## ATP synthase F(1) complex catalytic subunit beta, mitochondrial (Atp5f1b) in Mus musculus (entries 1 to 228 of 684)

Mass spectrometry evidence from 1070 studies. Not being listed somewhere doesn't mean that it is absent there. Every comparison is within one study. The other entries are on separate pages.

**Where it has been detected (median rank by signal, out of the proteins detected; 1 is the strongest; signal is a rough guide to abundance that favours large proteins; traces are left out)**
- Purkinje cells  rank 1 of 2600 (1 study)
- kidney tubules  rank 2 of 6100 (2 studies, 2 to 3)
- olfactory bulb  rank 2 of 3600 (3 studies, 1 to 9)
- heart infarct border zone  rank 2 of 2900 (1 study)
- cardiomyocytes  rank 2 of 1600 (4 studies, 2 to 4)
- hepatoma cells  rank 5 of 8600 (1 study)
- brain endothelial cells  rank 3 of 3100 (7 studies, 1 to 84)
- kidney (Mus musculus with Mouse kidney parvovirus)  rank 3 of 2100 (1 study)
- mixed forebrain culture  rank 4 of 3300 (1 study)
- left ventricle  rank 5 of 4600 (7 studies, 2 to 25)
- Y1 cells  rank 5 of 3400 (1 study)
- kidney  rank 6 of 4800 (28 studies, middle half 3 to 8)
- right ventricle  rank 6 of 4800 (4 studies, 4 to 6)
- cardiac outflow tract  rank 7 of 6200 (1 study)
- proximal colon  rank 7 of 5900 (1 study)
- heart left ventricle  rank 5 of 2500 (8 studies, middle half 4 to 8)
- heart  rank 6 of 3400 (38 studies, middle half 4 to 9)
- distal colon  rank 8 of 6000 (1 study)
- MIN6 cells  rank 8 of 5600 (2 studies, 8 to 9)
- intestinal epithelial cells  rank 10 of 7300 (1 study)
- cone photoreceptors  rank 4 of 1100 (1 study)
- small intestine epithelium  rank 8 of 4200 (2 studies, 6 to 11)
- corpus callosum  rank 10 of 5100 (2 studies, 3 to 16)
- gastric epithelial cells  rank 9 of 4400 (1 study)
- gonadal adipose tissue  rank 11 of 6400 (1 study)
- dentate gyrus  rank 9 of 3800 (2 studies, 4 to 14)
- forebrain excitatory neurons  rank 10 of 4700 (1 study)
- activated CD4+ T cells  rank 10 of 4600 (2 studies, 9 to 11)
- right atrium  rank 11 of 5500 (2 studies, 8 to 14)
- left atrium  rank 11 of 5300 (2 studies, 7 to 15)
- frontal cortex  rank 10 of 4200 (3 studies, 3 to 22)
- cortical cultures (Mus musculus with Human alphaherpesvirus 1)  rank 10 of 4100 (1 study)
- kidney cortex  rank 6 of 1700 (2 studies, 2 to 11)
- hippocampal CA pyramidal cell layer  rank 10 of 3800 (1 study)
- stomach  rank 15 of 7700 (3 studies, 13 to 28)
- colon absorptive progenitor cells  rank 7 of 1600 (1 study)
- colon epithelial cells  rank 12 of 4700 (5 studies, 9 to 56)
- reprogrammed hepatocytes  rank 11 of 3800 (1 study)
- colon enterocytes  rank 7 of 1500 (1 study)
- brain  rank 12 of 4400 (47 studies, middle half 9 to 29)
- ventral mesencephalon  rank 7 of 1500 (1 study)
- hepatocytes  rank 11 of 3600 (6 studies, 2 to 98)
- medial prefrontal cortex  rank 9 of 2400 (1 study)
- sperm  rank 12 of 4200 (3 studies, 8 to 46)
- pancreatic epithelial cells  rank 14 of 5400 (1 study)
- hippocampal neurons  rank 16 of 7300 (2 studies, 11 to 22)
- cerebral cortex  rank 13 of 4400 (16 studies, middle half 8 to 18)
- Renca cells  rank 6 of 920 (1 study)
- primary hepatocytes  rank 14 of 4900 (2 studies, 6 to 22)
- colon crypt stem cells  rank 8 of 1600 (1 study)
- glomeruli  rank 20 of 9700 (1 study)
- striatum  rank 14 of 4700 (11 studies, middle half 10 to 30)
- hematopoietic stem cells  rank 8 of 1500 (3 studies, 6 to 38)
- hippocampus  rank 13 of 4000 (50 studies, middle half 7 to 20)
- subcutaneous white adipose tissue  rank 16 of 6100 (3 studies, 15 to 40)
- medial forebrain bundle  rank 8 of 1500 (1 study)
- caudate putamen  rank 8 of 1500 (1 study)
- heart endothelial cells  rank 6 of 820 (1 study)
- lymph node fibroblastic reticular cells  rank 11 of 2800 (1 study)
- astrocytes  rank 18 of 6800 (2 studies, 9 to 26)
- primary neurons  rank 16 of 5000 (2 studies, 13 to 18)
- colon epithelium (Mus musculus with Citrobacter rodentium)  rank 18 of 6300 (1 study)
- Neuro-2a cells  rank 16 of 5200 (4 studies, 4 to 27)
- fetal liver HSPCs  rank 14 of 3800 (1 study)
- mIMCD-3 cells  rank 16 of 5100 (2 studies, 16 to 17)
- cerebellum  rank 14 of 3500 (12 studies, middle half 6 to 19)
- activated B cells  rank 21 of 7800 (2 studies, 15 to 27)
- pancreatic beta cells  rank 12 of 2700 (2 studies, 6 to 19)
- cultured hippocampal neurons  rank 16 of 4400 (1 study)
- cortical neurons (Mus musculus with West Nile virus)  rank 17 of 4800 (1 study)
- prefrontal cortex  rank 18 of 5600 (4 studies, 3 to 76)
- cerebral microvessels  rank 12 of 2300 (1 study)
- spermatocytes  rank 21 of 7000 (1 study)
- nucleus accumbens  rank 10 of 1700 (4 studies, 6 to 30)
- diaphragm  rank 20 of 6100 (1 study)
- neural retina  rank 20 of 6200 (2 studies, 18 to 23)
- motor cortex  rank 12 of 2100 (1 study)
- kidney glomerulus  rank 25 of 8800 (1 study)
- colon secretory progenitor cells  rank 9 of 1100 (1 study)
- gastruloids  rank 19 of 5000 (1 study)
- large intestine  rank 23 of 7300 (1 study)
- thalamus  rank 20 of 5200 (2 studies, 9 to 30)
- liver  rank 18 of 4300 (99 studies, middle half 10 to 30)
- osteoclasts  rank 16 of 3400 (1 study)
- embryonic cerebral cortex  rank 22 of 6200 (2 studies, 14 to 29)
- pulmonary artery smooth muscle cells  rank 13 of 2200 (1 study)
- ovary  rank 23 of 6900 (2 studies, 20 to 26)
- cecum  rank 18 of 4200 (1 study)
- glomerulus  rank 18 of 4200 (5 studies, 3 to 84)
- dentate gyrus granule cell layer  rank 17 of 3700 (1 study)
- cortex  rank 14 of 2500 (5 studies, 7 to 28)
- intestinal organoids  rank 19 of 4600 (3 studies, 6 to 24)
- cortico-hippocampal neurons  rank 18 of 3800 (1 study)
- primary myoblasts  rank 21 of 5000 (2 studies, 13 to 29)
- granulosa cells  rank 17 of 3200 (1 study)
- spleen B cells  rank 24 of 5900 (2 studies, 20 to 27)
- soleus muscle  rank 16 of 2700 (9 studies, middle half 14 to 23)
- liver-recruited macrophages  rank 21 of 4600 (1 study)
- hippocampal slice culture  rank 13 of 1800 (1 study)
- suprachiasmatic nucleus  rank 12 of 1500 (1 study)
- colon tuft cells  rank 9 of 830 (1 study)
- cortical neurons  rank 22 of 4900 (9 studies, middle half 16 to 30)
- hypothalamus  rank 20 of 3900 (9 studies, middle half 10 to 23)
- pancreatic islets  rank 24 of 5500 (7 studies, 11 to 140)
- muscle satellite cells  rank 17 of 2700 (1 study)
- preCFU-E bone marrow progenitors  rank 22 of 4400 (1 study)
- alveolar macrophages  rank 21 of 4000 (1 study)
- KP-1 cells  rank 20 of 3600 (1 study)
- circle of Willis  rank 21 of 4000 (1 study)
- gonadal white adipose tissue  rank 11 of 1000 (1 study)
- lacrimal gland  rank 13 of 1500 (1 study)
- spinal cord stem cell cultures  rank 24 of 4900 (1 study)
- spinal cord  rank 20 of 3300 (6 studies, 6 to 32)
- blood progenitor cells  rank 32 of 8300 (1 study)
- embryonic heart ventricle  rank 8 of 500 (1 study)
- GT1-7 cells  rank 22 of 3700 (1 study)
- iKras PDAC cells  rank 26 of 5100 (1 study)
- spinal cord neural stem cells  rank 27 of 5400 (1 study)
- submandibular gland  rank 23 of 3900 (1 study)
- dorsal root ganglion  rank 33 of 7900 (3 studies, 16 to 43)
- colon  rank 22 of 3400 (11 studies, middle half 20 to 28)
- bone marrow-derived dendritic cells (Mus musculus with Murine coronavirus)  rank 19 of 2600 (1 study)
- neural stem cells  rank 22 of 3600 (4 studies, 4 to 150)
- head  rank 29 of 5800 (1 study)
- cortical GFP-negative cells  rank 24 of 3900 (2 studies, 23 to 25)
- brainstem  rank 22 of 3300 (1 study)
- NCU10K cells  rank 23 of 3600 (1 study)
- Ba/F3 cells  rank 27 of 4900 (3 studies, 14 to 30)
- IMG microglial cells  rank 34 of 7700 (2 studies, 28 to 40)
- forearm bone  rank 31 of 6400 (1 study)
- pre-B cells  rank 22 of 3000 (2 studies, 19 to 24)
- colon (Mus musculus with Citrobacter rodentium)  rank 27 of 4700 (1 study)
- gonadal white adipocytes  rank 35 of 7600 (1 study)
- ileum  rank 16 of 1600 (3 studies, 11 to 44)
- triceps brachii muscle  rank 18 of 2000 (1 study)
- ventral tegmental area  rank 23 of 3200 (1 study)
- subcutaneous adipose tissue  rank 32 of 6200 (2 studies, 23 to 41)
- retinal progenitor cells  rank 28 of 4700 (1 study)
- pelvis  rank 32 of 6100 (1 study)
- embryonic stem cells  rank 29 of 4900 (26 studies, middle half 18 to 74)
- lung fibroblasts  rank 35 of 7100 (1 study)
- retina  rank 23 of 3000 (16 studies, middle half 12 to 31)
- dorsal root ganglion macrophages  rank 18 of 1900 (1 study)
- MutuDC cells  rank 34 of 6400 (1 study)
- aortic root  rank 21 of 2400 (1 study)
- C2C12 cells  rank 30 of 4900 (3 studies, 24 to 36)
- KPK cells  rank 26 of 3700 (1 study)
- spleen T cells  rank 25 of 3300 (1 study)
- bone marrow pro/pre-B cells  rank 28 of 4200 (1 study)
- visceral adipose tissue  rank 34 of 6300 (2 studies, 16 to 53)
- microglia  rank 32 of 5600 (10 studies, middle half 13 to 78)
- LSK hematopoietic stem and progenitor cells  rank 17 of 1500 (1 study)
- C2C12 myotubes  rank 27 of 3700 (4 studies, 14 to 130)
- cytotoxic T cells  rank 36 of 6600 (5 studies, 29 to 77)
- cochlea  rank 16 of 1300 (1 study)
- blastocyst  rank 29 of 4200 (5 studies, 11 to 120)
- liver endothelial cells  rank 29 of 4100 (1 study)
- tail tendon  rank 22 of 2300 (1 study)
- ileum (Mus musculus with Schistosoma mansoni)  rank 15 of 1100 (1 study)
- Hepa 1-6 cells  rank 41 of 7800 (1 study)
- embryo head  rank 41 of 7400 (1 study)
- muscle-tendon junction  rank 28 of 3400 (1 study)
- CLU177 cells  rank 31 of 4100 (1 study)
- small mesenteric artery  rank 16 of 1100 (1 study)
- activated splenocytes  rank 35 of 5000 (1 study)
- fibroblasts  rank 40 of 6400 (2 studies, 23 to 56)
- thymus  rank 44 of 7800 (3 studies, 15 to 51)
- calvaria  rank 34 of 4600 (1 study)
- preMegE bone marrow progenitors  rank 33 of 4200 (1 study)
- somites  rank 44 of 7500 (1 study)
- skeletal muscle  rank 28 of 3000 (18 studies, middle half 26 to 34)
- preosteoclasts  rank 39 of 5600 (1 study)
- kidney medullary cells  rank 34 of 4200 (1 study)
- cortical cultures  rank 28 of 2700 (2 studies, 7 to 48)
- thoracic aorta  rank 36 of 4400 (2 studies, 15 to 56)
- pericytes  rank 38 of 5000 (1 study)
- lineage-negative bone marrow cells  rank 34 of 4000 (1 study)
- bone marrow-derived dendritic cells  rank 29 of 2900 (2 studies, 14 to 44)
- anterior presomitic mesoderm  rank 47 of 7500 (1 study)
- epididymal white adipose tissue  rank 39 of 4800 (5 studies, 28 to 120)
- natural killer cells  rank 38 of 4600 (2 studies, 30 to 46)
- lung  rank 40 of 5000 (21 studies, middle half 33 to 68)
- EpH4 cells  rank 24 of 1800 (1 study)
- splenic red pulp macrophages  rank 46 of 6400 (1 study)
- Th17 cells  rank 39 of 4600 (2 studies, 22 to 56)
- BV-2 cells  rank 45 of 6000 (5 studies, 28 to 100)
- middle cerebral artery  rank 19 of 1100 (1 study)
- LM3 cells  rank 44 of 5800 (1 study)
- macrophages  rank 43 of 5500 (2 studies, 33 to 53)
- AML cells  rank 44 of 5600 (1 study)
- CD4+ T cells  rank 46 of 6100 (9 studies, middle half 29 to 67)
- cortical thymic epithelial cells  rank 32 of 2900 (1 study)
- leukemia stem cells  rank 46 of 6100 (2 studies, 37 to 56)
- jejunum  rank 41 of 4500 (4 studies, 8 to 300)
- pluripotent stem cells  rank 51 of 7000 (1 study)
- NIH-3T3 cells  rank 39 of 4100 (10 studies, middle half 32 to 64)
- RAW264.7 cells  rank 38 of 3800 (6 studies, 6 to 67)
- γδT17 cells  rank 48 of 6100 (1 study)
- extensor digitorum longus muscle  rank 36 of 3400 (2 studies, 31 to 41)
- spinal cord macrophages  rank 57 of 8400 (1 study)
- cardiac endothelial cells  rank 29 of 2100 (1 study)
- skeletal muscle fibers  rank 24 of 1500 (3 studies, 7 to 31)
- ML-1 cells  rank 53 of 7000 (1 study)
- tibialis anterior muscle  rank 28 of 1900 (4 studies, 24 to 35)
- splenic marginal zone B cells  rank 45 of 4900 (1 study)
- forebrain  rank 44 of 4700 (2 studies, 26 to 62)
- lung adenocarcinoma cells  rank 48 of 5500 (1 study)
- quadriceps muscle  rank 36 of 3100 (3 studies, 23 to 57)
- bEnd.3 cells  rank 48 of 5300 (2 studies, 35 to 60)
- hematopoietic progenitor cells  rank 53 of 6600 (1 study)
- T-cell blasts  rank 42 of 4100 (1 study)
- testis  rank 47 of 5200 (9 studies, middle half 44 to 73)
- small intestine  rank 47 of 5200 (3 studies, 44 to 60)
- naive CD4+ T cells  rank 38 of 3500 (4 studies, 16 to 46)
- rectus femoris muscle  rank 34 of 2700 (1 study)
- marginal zone B cells  rank 46 of 4900 (1 study)
- mesangial cells  rank 39 of 3500 (1 study)
- skeletal muscle endothelial cells  rank 19 of 810 (1 study)
- PMJ2-R cells  rank 13 of 370 (1 study)
- round spermatids  rank 53 of 6100 (2 studies, 30 to 76)
- spleen  rank 55 of 6600 (11 studies, middle half 40 to 74)
- peritoneal macrophages  rank 56 of 6800 (1 study)
- B cells  rank 53 of 6000 (3 studies, 21 to 56)
- CD8+ T cells  rank 55 of 6500 (15 studies, middle half 33 to 86)
- muscle stem cells  rank 53 of 5900 (2 studies, 20 to 86)
- hepatocellular carcinoma tumor  rank 23 of 1100 (1 study)
- lung endothelial cells  rank 21 of 900 (1 study)
- gastrocnemius muscle  rank 34 of 2300 (8 studies, middle half 27 to 41)